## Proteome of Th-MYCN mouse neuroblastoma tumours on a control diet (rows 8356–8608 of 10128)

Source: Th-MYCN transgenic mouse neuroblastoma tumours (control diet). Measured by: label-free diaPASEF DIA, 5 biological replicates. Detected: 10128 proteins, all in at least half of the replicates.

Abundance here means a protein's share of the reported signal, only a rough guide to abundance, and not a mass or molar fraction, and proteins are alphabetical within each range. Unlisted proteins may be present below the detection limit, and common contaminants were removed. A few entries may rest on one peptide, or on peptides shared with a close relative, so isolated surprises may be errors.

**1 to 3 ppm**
- A630089N07Rik RIKEN cDNA A630089N07 gene
- Actg2 Actin, gamma-enteric smooth muscle
- Adam11 Disintegrin and metalloproteinase domain-containing protein 11
- Adcy2 Adenylate cyclase type 2
- Adgrb3 Adhesion G protein-coupled receptor B3
- Aggf1 Angiogenic factor with G patch and FHA domains 1
- Amy1 Alpha-amylase 1
- Antxr1 Anthrax toxin receptor 1
- Antxr2 Anthrax toxin receptor 2
- Arhgap27 Rho GTPase-activating protein 27
- Arhgef10l Rho guanine nucleotide exchange factor 10-like protein
- Arnt Aryl hydrocarbon receptor nuclear translocator
- Aspm Abnormal spindle-like microcephaly-associated protein homolog
- Atn1 Atrophin-1
- Atp13a3 Polyamine-transporting ATPase 13A3
- Atp8a2 Phospholipid-transporting ATPase IB
- Atrnl1 Attractin-like protein 1
- B3gat3 Galactosylgalactosylxylosylprotein 3-beta-glucuronosyltransferase 3
- Bbs4 BBSome complex member BBS4
- Btbd8 BTB/POZ domain-containing protein 8
- Btnl10 Butyrophilin-like protein 10
- Ca13 Carbonic anhydrase 13
- Cacnb3 Voltage-dependent L-type calcium channel subunit beta-3
- Cadm3 Cell adhesion molecule 3
- Camkk1 Calcium/calmodulin-dependent protein kinase kinase 1
- Caskin1 Caskin-1
- Casp12 Caspase-12
- Cbx4 E3 SUMO-protein ligase CBX4
- Cd180 CD180 antigen
- Cd248 Endosialin
- Cd99l2 CD99 antigen-like protein 2
- Cdan1 Codanin-1
- Cebpb CCAAT/enhancer-binding protein beta
- Celsr2 Cadherin EGF LAG seven-pass G-type receptor 2
- Cenpm Centromere protein M
- Cfap300 Cilia- and flagella-associated protein 300
- Cgnl1 Cingulin-like protein 1
- Chd9 Chromodomain-helicase-DNA-binding protein 9
- Chst10 Carbohydrate sulfotransferase 10
- Cib1 Calcium and integrin-binding protein 1
- Cisd3 CDGSH iron-sulfur domain-containing protein 3, mitochondrial
- Clmp CXADR-like membrane protein
- Col28a1 Collagen alpha-1(XXVIII) chain
- Cpeb2 Cytoplasmic polyadenylation element binding protein 2
- Cpeb4 Cytoplasmic polyadenylation element-binding protein 4
- Crem cAMP-responsive element modulator
- Csdc2 Cold shock domain-containing protein C2
- Ctdsp1 Carboxy-terminal domain RNA polymerase II polypeptide A small phosphatase 1
- Ctnnbip1 Beta-catenin-interacting protein 1
- Cyb561 Transmembrane ascorbate-dependent reductase CYB561
- D430041D05Rik RIKEN cDNA D430041D05 gene
- Ddx11 ATP-dependent DNA helicase DDX11
- Dennd5a DENN domain-containing protein 5A
- Dglucy D-glutamate cyclase, mitochondrial
- Dis3l DIS3-like exonuclease 1
- Dnajb14 DnaJ homolog subfamily B member 14
- Dnal1 Dynein axonemal light chain 1
- Drgx Dorsal root ganglia homeobox protein
- Dvl1 Segment polarity protein dishevelled homolog DVL-1
- Edem2 ER degradation-enhancing alpha-mannosidase-like protein 2
- Efcab14 EF-hand calcium-binding domain-containing protein 14
- Eif2s3y Eukaryotic translation initiation factor 2 subunit 3, Y-linked
- Elovl2 Very long chain fatty acid elongase 2
- Eml3 Echinoderm microtubule-associated protein-like 3
- Ercc5 DNA excision repair protein ERCC-5
- Etv3 ETS translocation variant 3
- Exoc3l2 Exocyst complex component 3-like 2
- Fam110a Protein FAM110A
- Fam185a Protein FAM185A
- Fam20c Extracellular serine/threonine protein kinase FAM20C
- Fam210b Protein FAM210B, mitochondrial
- Fap Prolyl endopeptidase FAP
- Faxc Failed axon connections homolog
- Fbxl6 F-box/LRR-repeat protein 6
- Fbxo25 F-box only protein 25
- Fggy FGGY carbohydrate kinase domain-containing protein
- Fhip1a FHF complex subunit HOOK-interacting protein 1A
- Fitm1 Fat storage-inducing transmembrane protein 1
- Fkbpl FK506-binding protein-like
- Fli1 Friend leukemia integration 1 transcription factor
- Fnip1/Fnip2 Folliculin-interacting protein 1
- Foxo3 Forkhead box protein O3
- Frmd5 FERM domain-containing protein 5
- G2e3 G2/M phase-specific E3 ubiquitin-protein ligase
- Gchfr GTP cyclohydrolase 1 feedback regulatory protein
- Gfod1 Glucose-fructose oxidoreductase domain-containing protein 1
- Ggnbp2 Gametogenetin-binding protein 2
- Glb1l Beta-galactosidase-1-like protein
- Gpc4 Glypican-4
- Grcc10 Protein C10
- Grid1 Glutamate receptor ionotropic, delta-1
- Gsta5 Glutathione S-transferase
- H2-M3 Histocompatibility 2, M region locus 3
- Hexd Hexosaminidase D
- Hhat Protein-cysteine N-palmitoyltransferase HHAT
- Hmg20b SWI/SNF-related matrix-associated actin-dependent regulator of chromatin subfamily E member 1-related
- Ifi205a Interferon-activable protein 205-A
- Ift56 Intraflagellar transport protein 56
- Igkv10-96 Ig kappa chain V-V region HP 123E6
- Ing2 Inhibitor of growth protein 2
- Irf5 Interferon regulatory factor 5
- Itga4 Integrin alpha-4
- Itpkc Inositol-trisphosphate 3-kinase C
- Jag2 Protein jagged-2
- Kansl1 KAT8 regulatory NSL complex subunit 1
- Kctd17 Potassium channel tetramerisation domain containing 17
- Kdelr3 ER lumen protein-retaining receptor 3
- Kdm8 Bifunctional peptidase and arginyl-hydroxylase JMJD5
- Kif16b Kinesin-like protein KIF16B
- Kif26b Kinesin-like protein KIF26B
- Kifc3 Kinesin-like protein KIFC3
- Klhl2 Kelch-like protein 2
- Klhl20 Kelch-like protein 20
- Kmt2c Histone-lysine N-methyltransferase 2C
- Kmt2e Inactive histone-lysine N-methyltransferase 2E
- Ldhd Probable D-lactate dehydrogenase, mitochondrial
- Lin37 Protein lin-37 homolog
- Lipo3 Lipase
- Lmo4 LIM domain transcription factor LMO4
- Manbal Protein MANBAL
- Manea Glycoprotein endo-alpha-1,2-mannosidase
- Mbnl2 Muscleblind-like protein 2
- Metap1d Methionine aminopeptidase 1D, mitochondrial
- Mfap2 Microfibrillar-associated protein 2
- Mitd1 MIT domain-containing protein 1
- Mmp2 72 kDa type IV collagenase
- Mob3a MOB kinase activator 3A
- Mocs1 Molybdenum cofactor biosynthesis protein 1
- Mospd3 Motile sperm domain-containing protein 3
- Mrs2 Magnesium transporter MRS2 homolog, mitochondrial
- Mthfr Methylenetetrahydrofolate reductase (NADPH)
- Mvb12b Multivesicular body subunit 12B
- N4bp2l2 NEDD4-binding protein 2-like 2
- Nav2 Neuron navigator 2
- Neil1 Endonuclease 8-like 1
- Nfix Nuclear factor 1 X-type
- Nlgn4l Neuroligin 4-like
- Nrip2 Nuclear receptor-interacting protein 2
- Oas3 2'-5'-oligoadenylate synthase 3
- Ogg1 N-glycosylase/DNA lyase
- Oma1 Metalloendopeptidase OMA1, mitochondrial
- Osbpl7 Oxysterol-binding protein
- Osgepl1 tRNA N6-adenosine threonylcarbamoyltransferase, mitochondrial
- P01660 Ig kappa chain V-III region PC 3741/TEPC 111
- P3h4 Endoplasmic reticulum protein SC65
- Pacsin3 Protein kinase C and casein kinase II substrate protein 3
- Parp14 Protein mono-ADP-ribosyltransferase PARP14
- Pde10a cAMP and cAMP-inhibited cGMP 3',5'-cyclic phosphodiesterase 10A
- Pde1c Dual specificity calcium/calmodulin-dependent 3',5'-cyclic nucleotide phosphodiesterase 1C
- Peli2 E3 ubiquitin-protein ligase pellino homolog 2
- Per1 Period circadian protein homolog 1
- Pet100 Protein PET100 homolog, mitochondrial
- Phf20 PHD finger protein 20
- Plekhf1 Pleckstrin homology domain-containing family F member 1
- Plpp7 Inactive phospholipid phosphatase 7
- Plxna2 Plexin-A2
- Pomgnt1 Protein O-linked-mannose beta-1,2-N-acetylglucosaminyltransferase 1
- Pop5 Ribonuclease P/MRP protein subunit POP5
- Pradc1 Protease-associated domain-containing protein 1
- Prelid3a PRELI domain containing protein 3A
- Prr33 Proline-rich protein 33
- Prrt2 Proline-rich transmembrane protein 2
- Prune2 Protein prune homolog 2
- Psenen Gamma-secretase subunit PEN-2
- Ptpdc1 Protein tyrosine phosphatase domain-containing protein 1
- Ptpro Receptor-type tyrosine-protein phosphatase O
- Q149G0 UPF0561 protein C2orf68 homolog
- Rab3il1 Guanine nucleotide exchange factor for Rab-3A
- Rad1 Cell cycle checkpoint protein RAD1
- Rad9a Cell cycle checkpoint control protein RAD9A
- Ralgapa2 Ral GTPase-activating protein subunit alpha-2
- Rbl1 Retinoblastoma-like protein 1
- Rel Proto-oncogene c-Rel
- Retsat All-trans-retinol 13,14-reductase
- Rfesd Rieske domain-containing protein
- Rgcc Regulator of cell cycle RGCC
- Rtel1 Regulator of telomere elongation helicase 1
- Rybp RING1 and YY1-binding protein
- Saa4 Serum amyloid A-4 protein
- Sash1 SAM and SH3 domain-containing protein 1
- Scand1 SCAN domain-containing protein 1
- Scn7a Sodium channel protein type 7 subunit alpha
- Secisbp2l Selenocysteine insertion sequence-binding protein 2-like
- Senp2 Sentrin-specific protease 2
- Serhl Serine hydrolase-like protein
- Sesn3 Sestrin-3
- Sh2d5 SH2 domain-containing protein 5
- Shank2 SH3 and multiple ankyrin repeat domains protein 2
- Ski Ski oncogene
- Slc11a2 Natural resistance-associated macrophage protein 2
- Slc19a1 Reduced folate transporter
- Slc25a30 Kidney mitochondrial carrier protein 1
- Slc25a32 Solute carrier family 25 member 32
- Slc2a13 Proton myo-inositol cotransporter
- Slc35a3 UDP-N-acetylglucosamine transporter
- Slc35e1 Solute carrier family 35 member E1
- Slc49a4 Solute carrier family 49 member 4
- Slx4 Structure-specific endonuclease subunit SLX4
- Sorbs3 Vinexin
- Sp110 Sp110 nuclear body protein
- Spn Leukosialin
- Sppl2b Signal peptide peptidase-like 2B
- Spty2d1 Protein SPT2 homolog
- Srd5a3 Polyprenal reductase
- Srr Serine racemase
- St3gal3 CMP-N-acetylneuraminate-beta-1,4-galactoside alpha-2,3-sialyltransferase
- St3gal5 Lactosylceramide alpha-2,3-sialyltransferase
- St8sia3 Alpha-N-acetylneuraminate alpha-2,8-sialyltransferase ST8SIA3
- Stc1 Stanniocalcin-1
- Sybu Syntabulin
- Taf13 Transcription initiation factor TFIID subunit 13
- Tatdn3 Putative deoxyribonuclease TATDN3
- Tinf2 TERF1-interacting nuclear factor 2
- Tmem17 Transmembrane protein 17
- Tmem176a Transmembrane protein 176A
- Tmem184b Transmembrane protein 184b
- Tmem237 Transmembrane protein 237
- Tmem9 Proton-transporting V-type ATPase complex assembly regulator TMEM9
- Tnk2 Activated CDC42 kinase 1
- Tnks Poly [ADP-ribose] polymerase tankyrase-1
- Tns2 Tensin-2
- Tonsl Tonsoku-like protein
- Traf4 TNF receptor-associated factor 4
- Traf7 E3 ubiquitin-protein ligase TRAF7
- Trim11 E3 ubiquitin-protein ligase TRIM11
- Trim37 E3 ubiquitin-protein ligase TRIM37
- Trim47 E3 ubiquitin-protein ligase TRIM47
- Trpc4ap Short transient receptor potential channel 4-associated protein
- Tspan33 Tetraspanin-33
- Ttbk1 Tau-tubulin kinase 1
- Tusc1 Tumor suppressor candidate gene 1 protein homolog
- Ubb/Ubc Polyubiquitin-B
- Uimc1 BRCA1-A complex subunit RAP80
- Ulk1 Serine/threonine-protein kinase ULK1
- Upp1 Uridine phosphorylase 1
- Vkorc1 Vitamin K epoxide reductase complex subunit 1
- Wdr59 GATOR2 complex protein WDR59
- Xiap E3 ubiquitin-protein ligase XIAP
- Yap1 Transcriptional coactivator YAP1
- Ybey Endoribonuclease YbeY
- Zbtb12 Zinc finger and BTB domain containing 12
- Zbtb2 Zinc finger and BTB domain containing 2
- Zbtb40 Zinc finger and BTB domain containing 40
- Zc3h8 Zinc finger CCCH domain-containing protein 8
- Zcrb1 Zinc finger CCHC-type and RNA-binding motif-containing protein 1
- Zdhhc24 Probable palmitoyltransferase ZDHHC24
- Zfp36l2 mRNA decay activator protein ZFP36L2
- Zfp383 Zinc finger protein 383
- Zfp395 Zinc finger protein 395
- Znf131 Zinc finger protein 131
- Znf385a Zinc finger protein 385A
- Znf579 Zinc finger protein 579
- Znfx1 NFX1-type zinc finger-containing protein 1